== Stromal 70 kDa heat shock-related protein, chloroplastic (GLYMA_12G166200) in Glycine max [A0A368UHI2] ==

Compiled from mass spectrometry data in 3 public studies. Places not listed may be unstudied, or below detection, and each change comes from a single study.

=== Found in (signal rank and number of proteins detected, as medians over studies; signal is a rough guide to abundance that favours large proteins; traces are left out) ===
tofu	#400 of 1300 (1 study)
leaf	#1900 of 7200 (1 study)
alternative protein food	#1600 of 4300 (1 study)